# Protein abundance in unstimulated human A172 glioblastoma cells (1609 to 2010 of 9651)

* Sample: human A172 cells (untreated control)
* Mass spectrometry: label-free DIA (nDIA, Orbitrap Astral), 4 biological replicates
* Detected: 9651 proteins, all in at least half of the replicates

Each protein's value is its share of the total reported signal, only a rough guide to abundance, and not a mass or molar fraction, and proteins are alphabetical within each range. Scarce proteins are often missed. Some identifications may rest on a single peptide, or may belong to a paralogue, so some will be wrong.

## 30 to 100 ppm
Gene	Protein
AACS	Acetoacetyl-CoA synthetase
AAMP	Angio-associated migratory cell protein
AARSD1	Alanyl-tRNA editing protein Aarsd1
ABCF2	ATP-binding cassette sub-family F member 2
ABI2	Abl interactor 2
ACADM	Medium-chain specific acyl-CoA dehydrogenase, mitochondrial
ACBD3	Golgi resident protein GCP60
ACIN1	Apoptotic chromatin condensation inducer in the nucleus
ACOT13	Acyl-coenzyme A thioesterase 13
ACOX1	Peroxisomal acyl-coenzyme A oxidase 1
ACY1	Aminoacylase-1
ADAR	Double-stranded RNA-specific adenosine deaminase
ADGRE5	Adhesion G protein-coupled receptor E5
ADISSP	Adipose-secreted signaling protein
AFG3L2	Mitochondrial inner membrane m-AAA protease component AFG3L2
AK2	Adenylate kinase 2, mitochondrial
ALDH1B1	Aldehyde dehydrogenase X, mitochondrial
ALDH3A2	Aldehyde dehydrogenase family 3 member A2
AMPH	Amphiphysin
ANXA8L1	Annexin A8-like protein 1
AP2A2	AP-2 complex subunit alpha-2
AP3M1	AP-3 complex subunit mu-1
APOO	MICOS complex subunit MIC26
AQR	RNA helicase aquarius
ARFGAP1	ADP-ribosylation factor GTPase-activating protein 1
ARFGAP2	ADP-ribosylation factor GTPase-activating protein 2
ARMT1	Damage-control phosphatase ARMT1
ARPC1A	Actin-related protein 2/3 complex subunit 1A
ARPP19	cAMP-regulated phosphoprotein 19
ATP13A1	Endoplasmic reticulum transmembrane helix translocase
ATP5MJ	ATP synthase F(0) complex subunit j, mitochondrial
ATP6V0A1	V-type proton ATPase 116 kDa subunit a 1
ATP6V1B1	V-type proton ATPase subunit B, kidney isoform
ATP6V1F	V-type proton ATPase subunit F
BCAM	Basal cell adhesion molecule
BID	BH3-interacting domain death agonist
BOLA2	BolA-like protein 2
BTF3L4	Transcription factor BTF3 homolog 4
CAMK2D	Calcium/calmodulin-dependent protein kinase type II subunit delta
CARM1	Histone-arginine methyltransferase CARM1
CCDC18	Coiled-coil domain-containing protein 18
CCDC6	Coiled-coil domain-containing protein 6
CD2AP	CD2-associated protein
CD47	Leukocyte surface antigen CD47
CD59	CD59 glycoprotein
CD9	CD9 antigen
CDC42SE2	CDC42 small effector protein 2
CDC73	Parafibromin
CDH24	Cadherin-24
CDK9	Cyclin-dependent kinase 9
CFAP20	Cilia- and flagella-associated protein 20
CFDP1	Craniofacial development protein 1
CFL2	Cofilin-2
CHAMP1	Chromosome alignment-maintaining phosphoprotein 1
CHD3	Chromodomain-helicase-DNA-binding protein 3
CHERP	Calcium homeostasis endoplasmic reticulum protein
CLPP	ATP-dependent Clp protease proteolytic subunit, mitochondrial
CMBL	Carboxymethylenebutenolidase homolog
CNOT9	CCR4-NOT transcription complex subunit 9
COASY	Bifunctional coenzyme A synthase
COPG2	Coatomer subunit gamma-2
COPS3	COP9 signalosome complex subunit 3
COPS6	COP9 signalosome complex subunit 6
CORO1A	Coronin-1A
CPA4	Carboxypeptidase A4
CPSF3	Cleavage and polyadenylation specificity factor subunit 3
CSK	Tyrosine-protein kinase CSK
CSTF2	Cleavage stimulation factor subunit 2
CTNNBL1	Beta-catenin-like protein 1
CTSC	Dipeptidyl peptidase 1
CTSK	Cathepsin K
CTSZ	Cathepsin Z
CUL3	Cullin-3
CUL4B	Cullin-4B
CZIB	CXXC motif containing zinc binding protein
DAB2	Disabled homolog 2
DAG1	Dystroglycan 1
DAZAP1	DAZ-associated protein 1
DDAH1	N(G),N(G)-dimethylarginine dimethylaminohydrolase 1
DDX47	Probable ATP-dependent RNA helicase DDX47
DERL1	Derlin-1
DHCR7	7-dehydrocholesterol reductase
DHPS	Deoxyhypusine synthase
DHX30	ATP-dependent RNA helicase DHX30
DIS3	Exosome complex exonuclease RRP44
DNAJA3	DnaJ homolog subfamily A member 3, mitochondrial
DNAJC3	DnaJ homolog subfamily C member 3
DNPH1	5-hydroxymethyl-dUMP N-hydrolase
DRG2	Developmentally-regulated GTP-binding protein 2
DSG2	Desmoglein-2
ECHS1	Enoyl-CoA hydratase, mitochondrial
EDC4	Enhancer of mRNA-decapping protein 4
EGFR	Epidermal growth factor receptor
EIF2B3	Translation initiation factor eIF2B subunit gamma
EIF4G3	Eukaryotic translation initiation factor 4 gamma 3
ELP3	Elongator complex protein 3
EML4	Echinoderm microtubule-associated protein-like 4
ENO2	Gamma-enolase
ENY2	Transcription and mRNA export factor ENY2
ERGIC1	Endoplasmic reticulum-Golgi intermediate compartment protein 1
ETHE1	Persulfide dioxygenase ETHE1, mitochondrial
FAHD1	Oxaloacetate tautomerase FAHD1, mitochondrial
FAM120A	Constitutive coactivator of PPAR-gamma-like protein 1
FAM50A	Protein FAM50A
FERMT2	Fermitin family homolog 2
FKBP2	Peptidyl-prolyl cis-trans isomerase FKBP2
FLOT2	Flotillin-2
FN3K	Fructosamine-3-kinase
FTSJ3	pre-rRNA 2'-O-ribose RNA methyltransferase FTSJ3
FUNDC2	FUN14 domain-containing protein 2
GBA1	Lysosomal acid glucosylceramidase
GBE1	1,4-alpha-glucan-branching enzyme
GBF1	Golgi-specific brefeldin A-resistance guanine nucleotide exchange factor 1
GFPT2	Glutamine--fructose-6-phosphate aminotransferase [isomerizing] 2
GFUS	GDP-L-fucose synthase
GGH	Gamma-glutamyl hydrolase
GINS2	DNA replication complex GINS protein PSF2
GLA	Alpha-galactosidase A
GMPPB	Mannose-1-phosphate guanylyltransferase catalytic subunit beta
GOLT1B	Vesicle transport protein GOT1B
GORASP2	Golgi reassembly-stacking protein 2
GPC1	Glypican-1
GPN1	GPN-loop GTPase 1
GRB2	Growth factor receptor-bound protein 2
GTF2IRD2B	General transcription factor II-I repeat domain-containing protein 2B
HAT1	Histone acetyltransferase type B catalytic subunit
HEBP1	Heme-binding protein 1
HECW2	E3 ubiquitin-protein ligase HECW2
HERC4	Probable E3 ubiquitin-protein ligase HERC4
HESX1	Homeobox expressed in ES cells 1
HLA-B	HLA class I histocompatibility antigen, B alpha chain
HMOX2	Heme oxygenase 2
HSPA13	Heat shock 70 kDa protein 13
HSPA4L	Heat shock 70 kDa protein 4L
HTT	Huntingtin
HYPK	Huntingtin-interacting protein K
IMPA1	Inositol monophosphatase 1
INTS11	Integrator complex subunit 11
IRGQ	Immunity-related GTPase family Q protein
ISG15	Ubiquitin-like protein ISG15
ISOC1	Isochorismatase domain-containing protein 1
ISY1	Pre-mRNA-splicing factor ISY1 homolog
ITGA6	Integrin alpha-6
JUP	Junction plakoglobin
KLC4	Kinesin light chain 4
KTN1	Kinectin
LAMTOR1	Ragulator complex protein LAMTOR1
LANCL2	LanC-like protein 2
LARP4B	La-related protein 4B
LBH	Protein LBH
LETM1	Mitochondrial proton/calcium exchanger protein
LIN7A	Protein lin-7 homolog A
LIN7C	Protein lin-7 homolog C
LNPK	Endoplasmic reticulum junction formation protein lunapark
LRP1	Prolow-density lipoprotein receptor-related protein 1
LRPAP1	Alpha-2-macroglobulin receptor-associated protein
LRRFIP1	Leucine-rich repeat flightless-interacting protein 1
LSM12	Protein LSM12
LSM5	U6 snRNA-associated Sm-like protein LSm5
LSM6	U6 snRNA-associated Sm-like protein LSm6
LUC7L3	Luc7-like protein 3
MACF1	Microtubule-actin cross-linking factor 1, isoforms 1/2/3/4/5
MAGED2	Melanoma-associated antigen D2
MAN2A1	Alpha-mannosidase 2
MAP1LC3B2/MAP1LC3B	Microtubule-associated protein 1 light chain 3 beta 2
MAP2K1	Dual specificity mitogen-activated protein kinase kinase 1
MAPK3	Mitogen-activated protein kinase 3
MEMO1	Protein MEMO1
METAP1	Methionine aminopeptidase 1
MLEC	Malectin
MOXD1	DBH-like monooxygenase protein 1
MPST	3-mercaptopyruvate sulfurtransferase
MRE11	Double-strand break repair protein MRE11
MRPL11	Large ribosomal subunit protein uL11m
MRPL22	Large ribosomal subunit protein uL22m
MRPL34	Large ribosomal subunit protein bL34m
MRPL37	Large ribosomal subunit protein mL37
MRPL45	Large ribosomal subunit protein mL45
MRPS15	Small ribosomal subunit protein uS15m
MRPS2	Small ribosomal subunit protein uS2m
MTHFD1L	Monofunctional C1-tetrahydrofolate synthase, mitochondrial
MYEF2	Myelin expression factor 2
MYH14	Myosin-14
MYO18A	Unconventional myosin-XVIIIa
NAA15	N-alpha-acetyltransferase 15, NatA auxiliary subunit
NAA25	N-alpha-acetyltransferase 25, NatB auxiliary subunit
NACC1	Nucleus accumbens-associated protein 1
NAE1	NEDD8-activating enzyme E1 regulatory subunit
NCAPD2	Condensin complex subunit 1
NCAPG	Condensin complex subunit 3
NCAPH	Condensin complex subunit 2
NCBP2	Nuclear cap-binding protein subunit 2
NCEH1	Neutral cholesterol ester hydrolase 1
NCK1	SH2/SH3 adapter protein NCK1
NDRG2	Protein NDRG2
NDUFAB1	Acyl carrier protein, mitochondrial
NDUFC2	NADH dehydrogenase [ubiquinone] 1 subunit C2
NDUFS2	NADH dehydrogenase [ubiquinone] iron-sulfur protein 2, mitochondrial
NDUFS7	NADH dehydrogenase [ubiquinone] iron-sulfur protein 7, mitochondrial
NDUFS8	NADH dehydrogenase [ubiquinone] iron-sulfur protein 8, mitochondrial
NECAP2	Adaptin ear-binding coat-associated protein 2
NENF	Neudesin
NEU1	Sialidase-1
NFS1	Cysteine desulfurase
NHP2	H/ACA ribonucleoprotein complex subunit 2
NIPSNAP3A	Protein NipSnap homolog 3A
NNT	NAD(P) transhydrogenase, mitochondrial
NOP56	Nucleolar protein 56
NQO2	Ribosyldihydronicotinamide dehydrogenase [quinone]
NRBP1	Nuclear receptor-binding protein
NUCKS1	Nuclear ubiquitous casein and cyclin-dependent kinase substrate 1
NUDT1	Oxidized purine nucleoside triphosphate hydrolase
NUP133	Nuclear pore complex protein Nup133
NUP153	Nuclear pore complex protein Nup153
NUP205	Nuclear pore complex protein Nup205
NUP43	Nucleoporin Nup43
NUP85	Nuclear pore complex protein Nup85
NUP98	Nuclear pore complex protein Nup98-Nup96
OCIAD1	OCIA domain-containing protein 1
OGA	Protein O-GlcNAcase
OGT	UDP-N-acetylglucosamine--peptide N-acetylglucosaminyltransferase 110 kDa subunit
OSTF1	Osteoclast-stimulating factor 1
PAAF1	Proteasomal ATPase-associated factor 1
PALLD	Palladin
PALM	Paralemmin-1
PALM2AKAP2	PALM2-AKAP2 fusion protein
PAPSS2	Bifunctional 3'-phosphoadenosine 5'-phosphosulfate synthase 2
PARP4	Protein mono-ADP-ribosyltransferase PARP4
PAXBP1	PAX3- and PAX7-binding protein 1
PDLIM2	PDZ and LIM domain protein 2
PDLIM5	PDZ and LIM domain protein 5
PEX19	Peroxisomal biogenesis factor 19
PGP	Glycerol-3-phosphate phosphatase
PICALM	Phosphatidylinositol-binding clathrin assembly protein
PITPNB	Phosphatidylinositol transfer protein beta isoform
PLBD2	Putative phospholipase B-like 2
PML	Protein PML
PMPCA	Mitochondrial-processing peptidase subunit alpha
PMPCB	Mitochondrial-processing peptidase subunit beta
PNO1	RNA-binding protein PNO1
PNPO	Pyridoxine-5'-phosphate oxidase
POFUT2	GDP-fucose protein O-fucosyltransferase 2
POLA1	DNA polymerase alpha catalytic subunit
POLE3	DNA polymerase epsilon subunit 3
POLR2B	DNA-directed RNA polymerase II subunit RPB2
PON2	Serum paraoxonase/arylesterase 2
PPA2	Inorganic pyrophosphatase 2, mitochondrial
PPFIBP1	Liprin-beta-1
PPIL1	Peptidyl-prolyl cis-trans isomerase-like 1
PPP1R2B	Protein phosphatase inhibitor 2 family member B
PPP2R5C	Serine/threonine-protein phosphatase 2A 56 kDa regulatory subunit gamma isoform
PRKAA1	5'-AMP-activated protein kinase catalytic subunit alpha-1
PRPF3	U4/U6 small nuclear ribonucleoprotein Prp3
PRPF31	U4/U6 small nuclear ribonucleoprotein Prp31
PRPS1	Ribose-phosphate pyrophosphokinase 1
PRPSAP1	Phosphoribosyl pyrophosphate synthase-associated protein 1
PRRC1	Protein PRRC1
PSAP	Prosaposin
PTBP2	Polypyrimidine tract-binding protein 2
PTGES2	Prostaglandin E synthase 2
PURA	Transcriptional activator protein Pur-alpha
PYCR2	Pyrroline-5-carboxylate reductase 2
PYGL	Glycogen phosphorylase, liver form
PYHIN1	Pyrin and HIN domain-containing protein 1
QTRT1	Queuine tRNA-ribosyltransferase catalytic subunit 1
RAB21	Ras-related protein Rab-21
RAB3GAP2	Rab3 GTPase-activating protein non-catalytic subunit
RAB6D	Ras-related protein Rab-6D
RAB8A	Ras-related protein Rab-8A
RAD50	DNA repair protein RAD50
RAE1	mRNA export factor RAE1
RAI14	Ankycorbin
RANBP2	E3 SUMO-protein ligase RanBP2
RAP1GDS1	Rap1 GTPase-GDP dissociation stimulator 1
RBBP8	DNA endonuclease RBBP8
RBM10	RNA-binding protein 10
RBM17	Splicing factor 45
RBM4	RNA-binding protein 4
RBM42	RNA-binding protein 42
RBMS1	RNA-binding motif, single-stranded-interacting protein 1
RCC1	Regulator of chromosome condensation
RCOR1	REST corepressor 1
RFC3	Replication factor C subunit 3
RFC5	Replication factor C subunit 5
RMDN1	Regulator of microtubule dynamics protein 1
RNMT	mRNA cap guanine-N(7) methyltransferase
RNPS1	RNA-binding protein with serine-rich domain 1
ROCK2	Rho-associated protein kinase 2
RP2	Protein XRP2
RPL22L1	Ribosomal protein eL22-like
RPL37A	Large ribosomal subunit protein eL43
RPS4Y1	Small ribosomal subunit protein eS4, Y isoform 1
RRAS	Ras-related protein R-Ras
RRP1	Ribosomal RNA processing protein 1 homolog A
RRP12	RRP12-like protein
RRP9	U3 small nucleolar RNA-interacting protein 2
RRS1	Ribosome biogenesis regulatory protein homolog
RUFY1	RUN and FYVE domain-containing protein 1
SACM1L	Phosphatidylinositol-3-phosphatase SAC1
SAFB	Scaffold attachment factor B1
SAMM50	Sorting and assembly machinery component 50 homolog
SAP30BP	SAP30-binding protein
SART3	Spliceosome associated factor 3, U4/U6 recycling protein
SCAMP1	Secretory carrier-associated membrane protein 1
SCRIB	Protein scribble homolog
SDC1	Syndecan-1
SEC16A	Protein transport protein Sec16A
SEC23B	Protein transport protein Sec23B
SEC23IP	SEC23-interacting protein
SEC62	Translocation protein SEC62
SEPHS1	Selenide, water dikinase 1
SEPTIN8	Septin-8
SERPINE1	Plasminogen activator inhibitor 1
SF3A2	Splicing factor 3A subunit 2
SH3GL1	Endophilin-A2
SH3GL2	Endophilin-A1
SH3GLB1	Endophilin-B1
SH3KBP1	SH3 domain-containing kinase-binding protein 1
SKIC8	Superkiller complex protein 8
SLC16A3	Monocarboxylate transporter 4
SLC25A10	Mitochondrial dicarboxylate carrier
SLK	STE20-like serine/threonine-protein kinase
SLTM	SAFB-like transcription modulator
SMARCC1	SWI/SNF complex subunit SMARCC1
SMCHD1	Structural maintenance of chromosomes flexible hinge domain-containing protein 1
SMNDC1	Survival of motor neuron-related-splicing factor 30
SMS	Spermine synthase
SMU1	WD40 repeat-containing protein SMU1
SMYD5	Protein-lysine N-trimethyltransferase SMYD5
SNAPIN	SNARE-associated protein Snapin
SNF8	Vacuolar-sorting protein SNF8
SNRNP40	U5 small nuclear ribonucleoprotein 40 kDa protein
SNRPF	Small nuclear ribonucleoprotein F
SNW1	SNW domain-containing protein 1
SNX17	Sorting nexin-17
SNX27	Sorting nexin-27
SNX6	Sorting nexin-6
SOAT1	Sterol O-acyltransferase 1
SOD2	Superoxide dismutase [Mn], mitochondrial
SP140L	Nuclear body protein SP140-like protein
SPAG9	C-Jun-amino-terminal kinase-interacting protein 4
SPN	Leukosialin
SQOR	Sulfide:quinone oxidoreductase, mitochondrial
SRRM1	Serine/arginine repetitive matrix protein 1
STK39	STE20/SPS1-related proline-alanine-rich protein kinase
STUB1	E3 ubiquitin-protein ligase CHIP
STX7	Syntaxin-7
SUMF2	Inactive C-alpha-formylglycine-generating enzyme 2
SWAP70	Switch-associated protein 70
SYAP1	Synapse-associated protein 1
SYNPO2	Synaptopodin-2
TBCE	Tubulin-specific chaperone E
TCEA2	Transcription elongation factor A protein 2
TCERG1	Transcription elongation regulator 1
TGM2	Protein-glutamine gamma-glutamyltransferase 2
THOC3	THO complex subunit 3
THOP1	Thimet oligopeptidase
TIMM8A	Mitochondrial import inner membrane translocase subunit Tim8 A
TIPRL	TIP41-like protein
TLN2	Talin-2
TMED7	Transmembrane emp24 domain-containing protein 7
TMEM214	Transmembrane protein 214
TMX2	Thioredoxin-related transmembrane protein 2
TMX3	Protein disulfide-isomerase TMX3
TOMM20	Mitochondrial import receptor subunit TOM20 homolog
TOMM5	Mitochondrial import receptor subunit TOM5 homolog
TP53BP1	TP53-binding protein 1
TP53I3	Quinone oxidoreductase PIG3
TPD52	Tumor protein D52
TPP1	Tripeptidyl-peptidase 1
TPP2	Tripeptidyl-peptidase 2
TRAPPC3	Trafficking protein particle complex subunit 3
TRMT10C	tRNA methyltransferase 10 homolog C
TSEN34	tRNA-splicing endonuclease subunit Sen34
TSFM	Elongation factor Ts, mitochondrial
TSG101	Tumor susceptibility gene 101 protein
TSNAX	Translin-associated protein X
TTLL12	Tubulin--tyrosine ligase-like protein 12
UBA3	NEDD8-activating enzyme E1 catalytic subunit
UBA6	Ubiquitin-like modifier-activating enzyme 6
UBE2O	(E3-independent) E2 ubiquitin-conjugating enzyme
UBE2V2	Ubiquitin-conjugating enzyme E2 variant 2
UCHL5	Ubiquitin carboxyl-terminal hydrolase isozyme L5
UCK2	Uridine-cytidine kinase 2
UFM1	Ubiquitin-fold modifier 1
UNC13D	Protein unc-13 homolog D
UNC45A	Protein unc-45 homolog A
UROD	Uroporphyrinogen decarboxylase
USP39	Ubiquitin carboxyl-terminal hydrolase 39
USP7	Ubiquitin carboxyl-terminal hydrolase 7
VAMP3	Vesicle-associated membrane protein 3
VAPB	Vesicle-associated membrane protein-associated protein B/C
VAV2	Guanine nucleotide exchange factor VAV2
VPS26B	Vacuolar protein sorting-associated protein 26B
WASF2	Actin-binding protein WASF2
WASHC5	WASH complex subunit 5
WBP11	WW domain-binding protein 11
WBP2	WW domain-binding protein 2
XPOT	Exportin-T
YTHDF3	YTH domain-containing family protein 3
ZC3HAV1	Zinc finger CCCH-type antiviral protein 1
ZMPSTE24	CAAX prenyl protease 1 homolog